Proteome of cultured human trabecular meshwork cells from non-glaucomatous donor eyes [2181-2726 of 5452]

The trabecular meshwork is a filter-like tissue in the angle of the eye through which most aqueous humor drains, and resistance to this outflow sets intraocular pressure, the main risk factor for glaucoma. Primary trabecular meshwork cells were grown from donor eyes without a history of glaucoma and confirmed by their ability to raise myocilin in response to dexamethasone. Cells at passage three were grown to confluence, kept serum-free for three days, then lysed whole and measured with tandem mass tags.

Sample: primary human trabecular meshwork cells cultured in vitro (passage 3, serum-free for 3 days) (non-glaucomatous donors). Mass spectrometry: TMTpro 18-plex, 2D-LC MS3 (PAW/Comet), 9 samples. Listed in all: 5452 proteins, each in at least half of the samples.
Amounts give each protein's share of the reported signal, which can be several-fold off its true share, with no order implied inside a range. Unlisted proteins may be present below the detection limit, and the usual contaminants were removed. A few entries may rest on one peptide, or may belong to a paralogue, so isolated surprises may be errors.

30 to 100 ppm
- AAK1
- AARS2
- ABHD12
- ABI1
- ACAD8
- ACAP2
- ACBD5
- ACOX3
- ACP1
- ACSF2
- ACTL6A
- ADGRE5
- ADPGK
- ADPRS
- AFAP1
- AFDN
- AFF4
- AGA
- AGFG1
- AGRN
- AIDA
- AKAP8
- AKAP8L
- AKT1
- ALG2
- AMPD2
- ANK1
- ANK2
- ANKRD17
- AOX1
- AP3S1
- ARFGAP2
- ARFGAP3
- ARFGEF1
- ARHGAP10
- ARHGDIB
- ARHGEF12
- ARHGEF40
- ARID1A
- ARMC1
- ARMC10
- ARMC9
- ATP5F1E
- ATP5ME
- ATP6V0C
- ATXN2L
- BAX
- BAZ1B
- BCAS3
- BCKDHB
- BCKDK
- BCL2L1
- BCL2L13
- BCS1L
- BDH1
- BICD2
- BIRC6
- BMS1
- BPNT1
- BROX
- C3
- CA2
- CAMK2G
- CASK
- CBR3
- CC2D1A
- CC2D1B
- CCDC50
- CCDC86
- CCDC88A
- CCDC93
- CCN1
- CCPG1
- CCZ1B
- CD2BP2
- CDC16
- CDC23
- CDH11
- CDH2
- CDIPT
- CEBPZ
- CEP170
- CHAMP1
- CHMP1A
- CHMP2B
- CIAPIN1
- CLMP
- CLPB
- CLPP
- CLPTM1L
- CNBP
- COBLL1
- COG2
- COG5
- COPS8
- COX20
- COX6B1
- COX7A2
- CPD
- CPPED1
- CPSF7
- CRKL
- CSNK2B
- CSTF1
- CSTF3
- CTNNAL1
- CTTNBP2NL
- CUL2
- CUL4A
- CYP20A1
- CYRIB
- CZIB
- DBI
- DCAF1
- DCTN3
- DCXR
- DDAH1
- DDRGK1
- DDX19B
- DENND2B
- DERA
- DERL1
- DHRS1
- DHRS3
- DHRS7B
- DICER1
- DIP2B
- DIPK2A
- DIS3
- DMBT1
- DNAJA3
- DNAJC19
- DNPEP
- DNPH1
- DPP9
- DRG2
- DYNLL2
- EARS2
- EBNA1BP2
- ECHDC1
- EDF1
- EFCAB6
- EHHADH
- EIF2B4
- EIF2B5
- ELOC
- EMC2
- EMC3
- EML1
- EML2
- ENPP1
- EPHA4
- EPHB4
- EPM2AIP1
- EPS8L2
- ERCC3
- ERCC6
- EWSR1
- EXOG
- EXOSC10
- FAM114A2
- FARP1
- FAS
- FCGRT
- FECH
- FHOD1
- FIBP
- FIP1L1
- FKBP5
- FMNL2
- FMR1
- FUT8
- FYTTD1
- GAK
- GALNT7
- GAS1
- GCC2
- GDE1
- GFUS
- GGCT
- GGCX
- GGT5
- GHITM
- GIPC1
- GK
- GLA
- GLIPR2
- GMPPB
- GMPR2
- GNAQ
- GNG12
- GNPAT
- GNPDA2
- GOLGA1
- GOLM2
- GOPC
- GPX1
- GRN
- GSK3B
- GSTM2
- GSTZ1
- GUCY1B1
- GULP1
- H1-1
- H1-10
- HARS2
- HCCS
- HECTD1
- HK2
- HLA-C
- HMGCS1
- HMGN4
- HOMER3
- HSDL1
- HSPA12A
- HSPA13
- HSPB6
- ICAM1
- ICMT
- IFIT3
- IFITM1
- IGFBP2
- IKBKG
- ISOC2
- ITGA6
- ITGA8
- ITGB3
- ITSN1
- JAM3
- JCAD
- KDELR3
- KIF3B
- KRAS
- L3HYPDH
- LANCL2
- LARP4
- LARP7
- LCLAT1
- LDAF1
- LGALS3BP
- LGALS8
- LIG3
- LIN7C
- LOXL1
- LPCAT1
- LPCAT3
- LRRC57
- LRRC8A
- LRRN4CL
- LSAMP
- LSM6
- LTBP1
- LUZP1
- MAIP1
- MAK16
- MAP3K20
- MAP7D1
- MAPK14
- MARCHF5
- MCM4
- MCM5
- MCM6
- MEAK7
- MED24
- METAP1
- MFF
- MFSD10
- MICAL2
- MICALL1
- MINPP1
- MIOS
- MMP2
- MOB4
- MOXD1
- MPDZ
- MPZL1
- MRPL24
- MRPL28
- MRPL30
- MRPL32
- MRPL41
- MRPL48
- MRPL51
- MRPS16
- MRPS17
- MRPS30
- MRPS34
- MRPS6
- MRRF
- MSH2
- MSI2
- MSMO1
- MTAP
- MTARC2
- MTMR1
- MVD
- MYADM
- MYEF2
- MYG1
- NADK2
- NAGA
- NAT10
- NCDN
- NCK1
- NDRG3
- NDUFA6
- NDUFAF2
- NDUFAF4
- NDUFS5
- NEB
- NEGR1
- NENF
- NF2
- NFASC
- NFIC
- NFIX
- NFKB1
- NHLRC2
- NIP7
- NLRX1
- NME4
- NMI
- NOC2L
- NRBP1
- NT5DC3
- NUDT5
- NUP188
- OGA
- P3H2
- P3H4
- PABPN1
- PAPSS1
- PARP9
- PBDC1
- PBRM1
- PCBP3
- PCNP
- PCOLCE
- PCYT2
- PDCD4
- PDE12
- PDK3
- PDP1
- PDS5B
- PELO
- PELP1
- PEX14
- PGAM5
- PHF5A
- PHKB
- PHLDB1
- PHLDB2
- PIGS
- PIGT
- PIK3R4
- PIN1
- PLCB3
- PLCD1
- PLCG1
- PLEKHA2
- PLEKHO2
- PLPP1
- PLXND1
- PMM2
- POLDIP3
- POLR2A
- PPID
- PPIG
- PPIP5K2
- PPM1G
- PPP1R21
- PPP1R9B
- PPP2CA
- PPP2R5D
- PPP2R5E
- PPP4R3A
- PPP6C
- PPP6R3
- PRKG1
- PRPF3
- PTP4A2
- PUM3
- PVR
- PWP1
- PXDN
- QNG1
- RAB11A
- RAB11B
- RAB12
- RAB27B
- RAB29
- RAB30
- RAB4A
- RAB4B
- RAB9A
- RABGAP1
- RABL6
- RANBP3
- RAP2C
- RAPH1
- RBBP7
- RBM17
- RBM26
- RBMS2
- RBPMS
- RFC4
- RHBDF1
- RMND1
- RPF2
- RPS29
- RTN1
- RTN2
- SACS
- SAMD9
- SARM1
- SARS2
- SART1
- SCAMP1
- SCAMP4
- SCO1
- SDC2
- SDC4
- SDCBP
- SEC14L2
- SEC24B
- SELENOF
- SERINC1
- SERPINB8
- SETD3
- SFRP1
- SIRPA
- SLC27A4
- SLC30A1
- SLC30A5
- SLC33A1
- SLC35B2
- SLC38A7
- SLC39A7
- SLC6A6
- SLPI
- SLTM
- SMAD4
- SMAP1
- SMARCA1
- SMCHD1
- SMPD4
- SNAP23
- SNRPA
- SNRPA1
- SNRPB2
- SOAT1
- SP100
- SPART
- SPATS2L
- SPCS1
- SPCS3
- SPECC1L
- SPR
- SRRM1
- SRSF10
- STIM1
- STING1
- STK38
- STOML2
- STRN
- STRN3
- STX12
- SUPV3L1
- SYNC
- SYNE2
- SYNE3
- SYNJ2BP
- TACC1
- TAP2
- TBC1D23
- TBC1D2B
- TBCB
- TBCD
- TBCE
- TBK1
- TCEA1
- TCF25
- THEM6
- THOC3
- THOP1
- THUMPD1
- TIAL1
- TIMM50
- TINAGL1
- TIPRL
- TK2
- TKFC
- TMEM126A
- TMEM167A
- TMEM192
- TMEM209
- TMF1
- TMX2
- TNPO2
- TOMM34
- TP53I11
- TRAPPC4
- TRIM4
- TRNT1
- TSNAX
- TSPAN6
- TTC39C
- TUBB1
- TUBGCP2
- TXNDC12
- TXNDC17
- UBE2V1
- UBE2Z
- UBR5
- UBXN6
- UCHL3
- UFM1
- UQCC2
- UROD
- USP15
- USP39
- USP47
- VASN
- VCAM1
- VMA21
- VPS11
- VPS53
- VRK2
- VSIR
- WASF2
- WBP11
- WDR44
- WDR77
- WIPI2
- WNK3
- WTAP
- XPOT
- XRN1
- YME1L1
- ZC3H15
- ZC3H18
- ZC3H7A
- ZFR
- ZNF326
- ZNF638
- ZNF732